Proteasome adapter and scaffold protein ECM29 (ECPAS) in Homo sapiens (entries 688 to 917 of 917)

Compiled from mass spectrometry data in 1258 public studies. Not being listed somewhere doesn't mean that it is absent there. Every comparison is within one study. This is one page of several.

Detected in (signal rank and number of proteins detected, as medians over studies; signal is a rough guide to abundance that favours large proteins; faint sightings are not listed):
- intermediate monocytes  no. 2700 of 4100 (1 study)
- PeTa cells  no. 2600 of 3700 (1 study)
- femoral artery  no. 2600 of 3600 (1 study)
- occipital artery  no. 2800 of 4200 (1 study)
- germinal vesicle oocytes  no. 3400 of 6000 (1 study)
- LGG275 astrocytoma cells  no. 3200 of 5300 (1 study)
- 2-cell embryo  no. 3500 of 6100 (1 study)
- double-positive cells  no. 3400 of 5800 (1 study)
- tumor-associated macrophages  no. 3100 of 4700 (2 studies, 1600 to 4700)
- neurons  no. 3500 of 5800 (1 study)
- bile duct  no. 3100 of 4600 (1 study)
- OV231 cells  no. 4600 of 7200 (1 study)

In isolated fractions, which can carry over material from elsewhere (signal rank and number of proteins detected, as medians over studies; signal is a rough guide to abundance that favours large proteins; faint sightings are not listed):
- MDA-MB-231 cells, sheddome supernatant  no. 43 of 2100 (1 study)
- SHEP21N cells, membranes  no. 110 of 3200 (1 study)
- fibroblasts, cytosol  no. 180 of 6100 (1 study)
- fibroblasts, cytosol (Homo sapiens with Murine respirovirus)  no. 180 of 5900 (1 study)
- HEK293T cells, FUS droplets  no. 120 of 2400 (1 study)
- DiFi cells, extracellular nanoparticles  no. 120 of 1300 (1 study)
- plasma cells, cell surface  no. 210 of 3500 (1 study)
- HEK293 cells, polysome fractions 9-10  no. 210 of 2900 (1 study)
- AGS cells, extracellular vesicles (Homo sapiens with Helicobacter pylori)  no. 160 of 1600 (1 study)
- blood serum, depleted of abundant proteins  no. 140 of 980 (2 studies, 130 to 140)
- MT-2 cells, culture medium (Homo sapiens with human T-lymphotropic virus 1)  no. 130 of 830 (1 study)
- AGS cells, extracellular vesicles  no. 180 of 1400 (1 study)
- fibroblasts, organelles (Homo sapiens with Murine respirovirus)  no. 390 of 6700 (1 study)
- MIA PaCa-2 cells, cell surface  no. 180 of 1300 (1 study)
- fibroblasts, organelles  no. 400 of 6700 (1 study)
- PANC-1 cells, cell surface  no. 200 of 1400 (1 study)
- MOLM-13 cells, mitochondria  no. 270 of 2100 (1 study)
- HT-1197 cells, amyloid fraction  no. 230 of 1500 (1 study)
- naive pluripotent stem cells, chromatin  no. 490 of 5600 (1 study)
- Huh7 cells, cytoplasm  no. 500 of 5700 (1 study)
- pancreatic stellate cells, cell surface  no. 280 of 1800 (1 study)
- Man-13 embryonic stem cells, culture medium  no. 320 of 2300 (1 study)
- HEK293 cells, polysome fractions 11-20  no. 330 of 2300 (1 study)
- HNSCC cell lines, culture medium  no. 380 of 3000 (1 study)
- fibroblasts, nucleus (Homo sapiens with Murine respirovirus)  no. 580 of 6600 (1 study)
- fibroblasts, nucleus  no. 600 of 6600 (1 study)
- LAPC-4 cells, extracellular vesicles  no. 550 of 5600 (1 study)
- LNCaP cells, extracellular vesicles  no. 500 of 3800 (1 study)
- Expi293F cells, extracellular vesicles  no. 430 of 2900 (1 study)
- MDA-MB-231 cells, culture medium  no. 440 of 2800 (2 studies, 360 to 510)
- metastatic melanoma tissue, extracellular vesicles  no. 650 of 6000 (1 study)
- HEK293 cells, soluble fraction  no. 550 of 4300 (1 study)
- glioblastoma cells, culture medium  no. 400 of 2300 (1 study)
- T128 cells, cell surface  no. 460 of 2800 (1 study)
- ARH-77 cells, cell surface  no. 440 of 2500 (1 study)
- RKO cells, culture medium  no. 420 of 2200 (1 study)
- ASC52telo cells, extracellular vesicles  no. 570 of 3700 (1 study)
- HPDE cells, culture medium  no. 420 of 2000 (1 study)
- lung, insoluble fraction  no. 360 of 1400 (1 study)
- P493-6 cells, membranes  no. 530 of 2700 (1 study)
- HEK293 cells, cytosol  no. 610 of 3500 (1 study)
- MHCC97L cells, extracellular vesicles  no. 390 of 1500 (1 study)
- RPE1 cells, DNA-protein cross-links  no. 480 of 2200 (1 study)
- RPMI 8226 cells, cell surface  no. 610 of 3400 (1 study)
- MCF-12F cells, mitochondria  no. 490 of 2100 (1 study)
- PANC-1 cells, culture medium  no. 430 of 1600 (1 study)
- AMO-1 cells, cell surface  no. 610 of 3000 (2 studies, 460 to 760)
- MM.1S cells, cell surface  no. 610 of 2900 (1 study)
- PNT2 cells, membranes  no. 620 of 3000 (1 study)
- HCT116 cells, cytoplasm  no. 620 of 3000 (2 studies, 330 to 920)
- iPSC-derived motor neurons, synaptosomes  no. 660 of 3300 (1 study)
- SK-BR-3 cells, membranes  no. 570 of 2500 (1 study)
- primary NK cells, extracellular vesicles  no. 490 of 1700 (1 study)
- L363 cells, cell surface  no. 640 of 3000 (1 study)
- cancer-associated fibroblasts, culture medium  no. 820 of 4100 (1 study)
- pancreatic cancer cell lines, culture medium  no. 850 of 4100 (1 study)
- pancreatic cancer cell lines, nucleus  no. 740 of 2800 (1 study)
- HEK293T cells, REEP5-positive ER membrane vesicles  no. 870 of 3700 (1 study)
- EBV B lymphoblastoid cells, cell surface  no. 770 of 2700 (1 study)
- lung cancer cell lines, culture medium  no. 950 of 4100 (1 study)
- colorectal cancer cell lines, culture medium  no. 950 of 4100 (1 study)
- HBEC34-KT cells, culture medium  no. 1100 of 5000 (1 study)
- HEK293T cells, microsomes  no. 1200 of 6400 (1 study)
- iPSC-derived cortical neurons, insoluble fraction  no. 890 of 3200 (1 study)
- HUVEC, culture medium  no. 910 of 3100 (1 study)
- liver, microsomes  no. 1100 of 3800 (1 study)
- IMR-90 cells, insoluble fraction  no. 1600 of 7300 (1 study)
- kidney organoids, cellular fraction  no. 1200 of 4100 (1 study)
- foreskin fibroblasts, cytoplasm  no. 1500 of 5900 (1 study)
- HEK293F cells, cytoplasm  no. 1600 of 5700 (1 study)
- iPSC-derived cardiac fibroblast matrix, decellularized extracellular matrix  no. 1700 of 5700 (1 study)
- engineered vascular tissue, soluble extract  no. 2400 of 8100 (1 study)

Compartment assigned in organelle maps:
- nucleus  U2OS cells, THP-1 cells, HCT116 cells, CFBE41o- cells
- proteasome  U2OS cells, HEK293 cells, iPSC-CMs, A549 cells

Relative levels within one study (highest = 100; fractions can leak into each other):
- pleura cancer cell lines 100, thyroid cancer cells 97, kidney cancer cell lines 76, soft tissue cancer cell lines 71, down to biliary tract cancer cell lines 33
- MDA-MB-157 cells 100, SUM149PT cells 71, HCC1419 cells 71, BT-20 cells 61, down to HCC38 cells 46
- induced pluripotent stem cells 100, cortical neurons 9, neural progenitor cells 7
- RKO cells 100, induced pluripotent stem cells 67, HT-29 cells 37
- EOL-1 cells 100, KG-1 cells 91, Kasumi-1 cells 84, HL-60 cells 84, down to OCI-AML3 cells 26
- A375 cells 100, G-361 cells 62, RPMI-7951 cells 53, SH-4 cells 45, down to SK-MEL-3 cells 19
- KYSE-270 cells 100, TT cells 55, SU.86.86 cells 50, COR-L24 cells 26
- embryonic stem cells 100, 2102Ep cells 49, foreskin fibroblasts 33
- SK-BR-3 cells membranes 100, PNT2 cells membranes 98, Caco-2 cells membranes 29
- CAL-33 cells 100, SK-N-AS cells 85, HEK293T cells 79, Jurkat cells 25
- SNU-387 cells 100, HuH-6 cells 77, HuH-1 cells 61, PLC/PRF/5 cells 57, down to Hep3B cells 35
- K562 cells 100, NCI-H1975 cells 87, BLM cells 80, SK-MEL-2 cells 77, down to Jurkat cells 33
- Panc 10.05 cells 100, MIA PaCa-2 cells 85, HPAC cells 63, PANC-1 cells 57, down to AsPC-1 cells 49
- RKO cells 100, LNCaP cells 48, K562 cells 46, MCF7 cells 41, down to Jurkat cells 7
- SNU-387 cells 100, Huh-6 cells 76, HuH-1 cells 61, PLC/PRF/5 cells 57, down to Hep3B cells 35
- NCI-H1437 cells culture medium 100, NCI-H1975 cells culture medium 73, NCI-H23 cells culture medium 38
- fractions of neural stem cells: cytosol 100, whole 85, nucleus 19
- fractions of MDA-MB-231 cells: small extracellular vesicles 100, blebbisomes 63, motile vesicles 50, large extracellular vesicles 32

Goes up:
- primary B cells isolated from human peripheral blood and cultured | EBV infection (2 days) vs uninfected | 1.7× (n=3)
- primary B cells isolated from human peripheral blood and cultured | EBV infection (4 days) vs uninfected | 2.2× (n=3)
- primary B cells isolated from human peripheral blood and cultured | EBV infection (7 days) vs uninfected | 2.1× (n=3)
- primary B cells isolated from human peripheral blood and cultured | EBV infection (14 days) vs uninfected | 2.1× (n=3)
- primary B cells isolated from human peripheral blood and cultured | EBV infection (28 days) vs uninfected | 2× (n=3)
- surgically resected breast tissue from patients with triple-negative breast cancer | triple-negative breast tumor vs matched adjacent non-tumor tissue | 1.5× (n=9)
- human Calu-3 cells | SARS-CoV-2 infection (24 h) vs mock | 1.3× (n=3)
- human CD8+ T cells isolated from peripheral blood | anti-CD3/CD28 activation with IL-2 (24 h) vs unstimulated | quantified only in CD8 24 h (n=3)
- primary chronic lymphocytic leukemia B cells from peripheral blood of patients, cultured ex vivo | 48 h after BCR stimulation vs before stimulation | 1.6× (n=6)
- primary chronic lymphocytic leukemia B cells from peripheral blood of patients, cultured ex vivo | 96 h after BCR stimulation vs before stimulation | 2.1× (n=6)
- human HEK293 cells | formalin fixation vs fresh-frozen, 120 min heat incubation | 5.3× (n=4)
- extracellular vesicles from human HEK-293T cells | TSPAN3 overexpression vs CD63 overexpression | 1.5× (n=3)
- AIFM1 complex size-exclusion fractions (100-200 kDa) of lysates from human HEK293T cells | AIFM1 knockout vs wild type | 2.1× (n=4)
- human HEK293T cells | MG132 vs DMSO in cysteine-free medium | 1.9× (n=4)
- lysosomes purified from human HEK293T cells | LYSET knockout vs wild type | 1.7× (n=3)
- human induced pluripotent stem cells 201B7 vs human dermal fibroblasts HDF1388 in culture | iPSC 201B7 vs parental dermal fibroblasts | 1.6× (n=3)
- small extracellular vesicles from the supernatant of human iPSC-derived astrocytes | TNFα and IL-1β stimulation (14 days) vs unstimulated | 2.8× (n=5)
- macrophages differentiated from human induced pluripotent stem cells | IFNγ plus LPS (48 h) vs untreated | 1.6× (n=3)
- macrophages differentiated from human induced pluripotent stem cells | IFNγ plus LPS vs IL-4 (48 h) | 1.5× (n=3)
- immortalized human KM155C25 skeletal muscle satellite cells | differentiation day 4 (96 h) vs proliferating myoblasts (day -1) | 1.4× (n=3)
- liver tissue from patients with hepatocellular carcinoma | hepatocellular carcinoma tumor vs adjacent non-tumor tissue | 1.5× (n=124)
- fresh-frozen tumour tissue from patients with liver or bile duct cancers | hepatocellular carcinoma vs intrahepatic cholangiocarcinoma on normal liver | 2.7× (n=6)
- formalin-fixed paraffin-embedded liver tissue from patients with hepatocellular carcinoma | lymphocyte-rich hepatocellular carcinoma vs adjacent normal tissue | 1.9× (n=13)
- membrane proteins from human lung adenocarcinoma cell lines | CL1-5 cell line vs CL1-0 cell line | 2.2× (n=3)
- human RD embryonal rhabdomyosarcoma cells | STAU1 knockdown vs control | 1.6× (n=3)
- human RPE1 cells arrested in G1 with palbociclib | enlarged cells vs contact-inhibited cells, both in palbociclib for 6 days | 1.3× (n=3)
- full-thickness skin biopsies from leg wounds of healthy older adults | 2 days after wounding vs 1 day after wounding | 1.4× (n=14)
- full-thickness skin biopsies from leg wounds of healthy older adults | 7 days after wounding vs 1 day after wounding | 1.5× (n=14)
- culture supernatant of human THP-1 cells | TNF plus cycloheximide (24 h) vs before treatment | 1.7× (n=4)

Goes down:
- brain tissue from human donors | c9+FTLD-TDP vs healthy control | 1.8× (n=10)
- human cerebral organoids derived from stem cells | day 25 vs day 0 of differentiation | 1.4× (n=4)
- 10-week cortical organoids differentiated from human induced pluripotent stem cells vs human induced pluripotent stem cells (UCLiOO017-A-1 line) | cortical organoids (IDMA medium) vs undifferentiated iPSCs | 3× (n=3)
- 10-week cortical organoids differentiated from human induced pluripotent stem cells vs human induced pluripotent stem cells (UCLiOO017-A-1 line) | cortical organoids (BrainPhys medium) vs undifferentiated iPSCs | 3.2× (n=3)
- human neocortex-derived neuroepithelial stem cell cultures | 60 days of differentiation vs undifferentiated stem cells | 1.9× (n=3)
- human neocortex-derived neuroepithelial stem cell cultures | 90 days of differentiation vs undifferentiated stem cells | 2.7× (n=3)
- human neocortex-derived neuroepithelial stem cell cultures | 120 days of differentiation vs undifferentiated stem cells | 2.7× (n=2)
- conditioned medium of human DiFi colorectal cancer cells | 3D bioreactor vs 2D plate culture, exomeres | 4× (n=3)
- conditioned medium of human DiFi colorectal cancer cells | 3D bioreactor vs 2D plate culture, supermeres | quantified only in Supermere 2D (n=3)
- embryoid bodies differentiated from human hi12 iPSCs vs human hi12 induced pluripotent stem cells | embryoid bodies vs iPSCs | 1.6× (n=3)
- embryoid bodies differentiated from human H9 embryonic stem cells vs human H9 embryonic stem cells | embryoid body differentiation vs undifferentiated stem cells | 1.4× (n=3)
- embryoid bodies differentiated from human HS980 embryonic stem cells vs human HS980 embryonic stem cells | embryoid body differentiation vs undifferentiated stem cells | 1.3× (n=3)
- esophageal epithelial biopsies from adults | eosinophilic esophagitis vs healthy control | 2× (n=10)
- microdissected parenchymal regions of pancreas from pancreatic ductal adenocarcinoma patients | neoplastic parenchyma vs histologically healthy acinar parenchyma | 1.7× (n=9)
- frontal cortex tissue homogenates from human donors | Alzheimer's disease (Braak 4-6) vs non-demented controls (Braak 0-3) | 1.5× (n=30)
- frontal cortex tissue homogenates from human donors | cerebral amyloid angiopathy vs non-demented controls (Braak 0-3) | 1.9× (n=5)
- patient-derived GNS166 glioma stem cells | 5 µM DDI199 (48 h) vs untreated | 2.3× (n=3)
- patient-derived GNS166 glioma stem cells cultured as adherent neural stem cell cultures | 5 µM FRB44 vs untreated | 1.8× (n=4)
- patient-derived GNS166 glioma stem cells cultured as adherent neural stem cell cultures | 5 µM FRB56 vs untreated | 2× (n=4)
- human HEK293 cells | MRPS27 knockout vs wild type | 2.2× (n=4)
- human HEK293 cells | MRPS31 knockout vs wild type | 3.3× (n=4)
- human induced pluripotent stem cells undergoing hepatogenic differentiation | day 12 of hepatogenic differentiation vs day 0 undifferentiated | 3.4× (n=4)
- human induced pluripotent stem cells undergoing hepatogenic differentiation | day 12 of HC3X differentiation vs day 0 undifferentiated | 3.5× (n=4)
- human induced pluripotent stem cells undergoing hepatogenic differentiation | day 20 of HC3X differentiation vs day 0 undifferentiated | 3.5× (n=4)
- human HL-60 clone 15 cells | sodium butyrate (0.5 mM, 5 days) vs undifferentiated | 1.7× (n=4)
- human HL-60 clone 15 cells | sodium butyrate plus IL-5 (5 days) vs undifferentiated | 1.5× (n=4)
- human HMC3 microglial cells | narciclasine (24 h) vs DMSO | 1.6× (n=3)
- human imBMEP-A immortalized bone marrow erythroid progenitor cells | day 7 vs day 0 of differentiation | 3.6× (n=8)
- induced hepatocytes differentiated from human iPSCs in culture vs human induced pluripotent stem cells | induced hepatocytes vs iPSCs, both control | 2.8× (n=5)
- human hiPSC-derived Ngn2-induced neurons vs human hiPSCs | Ngn2-induced neurons (18 days) vs hiPSCs | 1.8× (n=2)
- human iPSC-derived NGN2-induced glutamatergic neurons | differentiation time point 10 vs time point 1 | 2.3× (n=2)
- H9 human embryonic stem cells differentiating into induced neurons by NGN2 induction | day 1 vs day 0 of neuronal differentiation | 1.4× (n=2)
- H9 human embryonic stem cells differentiating into induced neurons by NGN2 induction | day 2 vs day 0 of neuronal differentiation | 1.9× (n=2)
- H9 human embryonic stem cells differentiating into induced neurons by NGN2 induction | day 4 vs day 0 of neuronal differentiation | 2.4× (n=2)
- H9 human embryonic stem cells differentiating into induced neurons by NGN2 induction | day 6 vs day 0 of neuronal differentiation | 2.6× (n=2); this study has 3 more such comparisons
- human iPSC-derived NGN2-induced glial-free excitatory neurons (igNeurons) differentiated from iPSCs | 9 days of differentiation vs undifferentiated iPSCs | 3.9× (n=3)
- human iPSC-derived NGN2-induced glial-free excitatory neurons (igNeurons) differentiated from iPSCs | day 40 neurons vs undifferentiated iPSCs | 4× (n=3)
- human iPSC-derived cells carrying doxycycline-inducible NGN2, cultured feeder-free | day 7 of neuronal induction vs undifferentiated iPSCs | 2.3× (n=3)
- human iPSC-derived cells carrying doxycycline-inducible NGN2, cultured feeder-free | day 14 of neuronal induction vs undifferentiated iPSCs | 2.3× (n=3)
- human induced pluripotent stem cells differentiated into keratinocytes in culture | day 17 of differentiation vs day 0 | 1.5× (n=5)
- human KOLF2.1J iPSCs differentiated into neurons in culture | day 3 of neuronal differentiation vs undifferentiated iPSCs | 1.8× (n=5)
- human KOLF2.1J iPSCs differentiated into neurons in culture | day 7 of neuronal differentiation vs undifferentiated iPSCs | 3.2× (n=5)
- human KOLF2.1J iPSCs differentiated into neurons in culture | day 10 of neuronal differentiation vs undifferentiated iPSCs | 3.5× (n=5)
- human KOLF2.1J iPSCs differentiated into neurons in culture | day 14 of neuronal differentiation vs undifferentiated iPSCs | 3× (n=5); this study has 2 more such comparisons
- human NGN3-inducible iPSC-derived neurons (NGN3m line) differentiated in culture | day 1 vs day 0 of doxycycline-induced NGN3 differentiation | 1.5× (n=3)
- human NGN3-inducible iPSC-derived neurons (NGN3m line) differentiated in culture | day 3 vs day 0 of doxycycline-induced NGN3 differentiation | 2.2× (n=3)
- human NGN3-inducible iPSC-derived neurons (NGN3m line) differentiated in culture | day 5 vs day 0 of doxycycline-induced NGN3 differentiation | 3× (n=3)
- human LUHMES cells differentiated towards neurons in culture | day 15 of differentiation vs day 0, wild type | 2.6× (n=3)
- monocyte-derived myeloid cells from healthy human blood donors vs monocytes from healthy human blood donors | M1 macrophages vs monocytes | 1.8× (n=3)
- monocyte-derived myeloid cells from healthy human blood donors vs monocytes from healthy human blood donors | M2 macrophages vs monocytes | 2× (n=3)
- neural progenitor cells differentiated from human induced pluripotent stem cells vs human induced pluripotent stem cells | neural progenitor cells vs pluripotent stem cells | 11× (n=6)
- 3D neural stem cell spheroids derived from human SBAD2 iPSCs by neural induction vs human SBAD2 induced pluripotent stem cells | day 21 neural stem cells vs day 0 iPSCs | 4.1× (n=5)
- human PaTu-8902 pancreatic cancer cells | 500 nM brequinar (7 days) vs DMSO | 1.3× (n=3)
- human ReNcell neural stem cells differentiated into neurons | day 8 vs day 0 of neuronal induction, 2D culture | 1.3× (n=2)
- human ReNcell neural stem cells differentiated into neurons | day 18 vs day 0 of neuronal induction, 2D culture | 1.4× (n=2)
- human SH-SY5Y neuroblastoma cells | differentiated vs undifferentiated, wild type | 1.5× (n=3)
- patient-derived SU-DIPGXIII diffuse midline glioma cells | FB23-2 (8 µM, 24 h) vs DMSO | 3.2× (n=3)
- human SW620 colorectal cancer cells | oxaliplatin vs untreated, both with scramble siRNA | 10× (n=3)
- human naive pluripotent stem cells differentiated in 2D culture toward trophectoderm | 2% DMSO vs N2B27 medium without DMSO | 1.6×

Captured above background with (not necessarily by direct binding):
- GFP pull-downs from human cultured epithelial cells | TXNDC15-GFP pull-down vs control IP | 45× (n=2)
- streptavidin pull-downs from human HCT116 cells | RPN11-tag pull-down vs untagged wild-type control, both crosslinked | 5.4× (n=2)
- GFP-Trap pull-downs from human HEK-293 T-REx Flp-In cells | GFP-METTL9 pull-down vs GFP alone | 3.4× (n=3)
- anti-FLAG pull-downs from human HEK293 cells stably expressing Gαq with doxycycline-inducible FLAG-RhoA | FLAG-RhoA induced with doxycycline vs no doxycycline | 12× (n=3)
- APEX2 proximity-labelling streptavidin pull-downs from human HEK293 Flp-In T-REx cells | APEX2-ULK1 vs APEX2 alone, both with non-targeting siRNA | 3.8× (n=3)
- anti-GFP pull-downs from human HEK293 cells infected with ASFV | GFP-MGF360-21R pull-down vs GFP alone | 3.3× (n=3)
- streptavidin pull-downs of miniTurbo proximity labelling in human Flp-In T-REx 293 cells | RIPK2-miniTurbo pull-down vs GFP-miniTurbo, both DMSO | 2.4× (n=3)
- pull-downs from human HEK293 cells | MBP-TTC33 pull-down vs empty-vector control | 2.9× (n=2)
- anti-FLAG pull-downs from human HEK293T cells expressing Flag-CDR1 vs anti-FLAG pull-downs from parental human HEK293T cells | Flag-CDR1 pull-down vs parental cell pull-down | quantified only in CDR1 bait (n=3)
- anti-GFP pull-downs from human HEK293T cells transiently expressing split-Venus fragments | FAM134C homodimer pull-down vs Venus fragments alone | 3.1× (n=3)
- streptavidin pull-downs from human HEK293T (Flp-In T-REx 293) cells with tetracycline-induced expression of the biotin ligase BirA*, grown with biotin | PSMC2-BirA* pull-down vs BirA* alone | 6.7× (n=4)
- RNA-binding protein pull-downs from human Jurkat T cells co-incubated with EVs from RBE cells | EV RNA-tagged pull-down vs control, 3 h co-incubation | 7.1× (n=3)
- RNA-binding protein pull-downs from human Jurkat T cells co-incubated with EVs from RBE cells | EV RNA-tagged pull-down vs control, 5 h co-incubation | 7.8× (n=3)
- anti-GFP pull-downs from human MCF-7 cells overexpressing GFP-tagged proteins vs anti-GFP pull-downs from human MCF-7 cells overexpressing GFP | GFP-TSPN6 pull-down vs GFP alone | 8× (n=4)
- anti-FLAG pull-downs from human MDA-MB-231 cells | Flag-UBL3 pull-down vs Flag empty vector | 120× (n=3)
- anti-FLAG pull-downs from human MDA-MB-231 cells | Flag-UBL3 pull-down vs Flag-UBL3 C113/114A mutant pull-down | 100× (n=3)
- anti-Flag pull-downs from human SW620 colorectal cancer cells | SLAP-Flag pull-down vs control pull-down | 4.2× (n=3)
- anti-GFP pull-downs from human U2OS cells | GFP-FAM134B pull-down vs GFP alone | 4.4× (n=3)
- APEX2 proximity-labelling streptavidin pull-downs from human U2OS Flp-In T-REx cells expressing mitochondria-anchored FRB-FIS1 | APEX2-ULK1 wild type vs APEX2 alone, both tethered to mitochondria | 3.9× (n=3)
- streptavidin pull-downs from human U87MG glioma cells | endocytosed biotinylated capture vs control capture, normoxia | 3.1× (n=3)

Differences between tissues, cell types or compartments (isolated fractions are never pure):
- Homo sapiens | embryonal carcinoma cells vs foreskin fibroblasts | 1.6× higher (n=3)
- Homo sapiens cultured cells | nucleus vs cytoplasm in mock-infected cells | 24× lower (n=4)
- conditioned medium of human DiFi colorectal cancer cells | supermeres vs extracellular vesicle pellet, 2D culture | 3.3× lower (n=3)
- conditioned medium of human DiFi colorectal cancer cells | exomeres vs extracellular vesicle pellet, 3D culture | 3.5× lower (n=3)
- conditioned medium of human DiFi colorectal cancer cells | supermeres vs extracellular vesicle pellet, 3D culture | quantified only in EV pellet 3D (n=3)
- Homo sapiens | embryonic stem cells vs foreskin fibroblasts | 3.1× higher (n=3)
- Homo sapiens | fibroblasts vs embryonic stem cells | 2.4× lower (n=3)
- Homo sapiens foreskin fibroblasts | nuclear vs cytoplasmic fraction, mock-infected | 2.2× lower (n=3)
- Homo sapiens HEK293F cells | nuclear fraction vs cytoplasmic fraction | 2.1× lower (n=4)
- Homo sapiens | HT-29 cells vs iPSCs | 1.8× lower (n=3)
- Homo sapiens | KURAMOCHI vs CAOV3 cells | 2× lower (n=6)
- extracellular vesicles from human MDA-MB-231 breast cancer cells | MoVes vs small EVs | 1.9× lower (n=3)
- human neural stem cells | nucleus vs whole cell input | 3.8× lower (n=4)
- human neural stem cells | nucleus vs cytosol | 4.9× lower (n=4)
- Homo sapiens | RKO cells vs iPSCs | 1.5× higher (n=3)
- Homo sapiens trophectoderm stem cells | extracellular vesicles vs whole cell lysate | 1.6× lower (n=6)

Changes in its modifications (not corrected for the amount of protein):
- S1826 phosphorylation (Q5VYK3): human U251 glioblastoma cells | 10 µM ALGERNON (72 h) vs untreated | 2.5× higher (n=4)
- T1046 phosphorylation (Q5VYK3): human cardiac myocytes (HCM) in culture | 10% serum (10 min) vs untreated | 77× higher (n=4)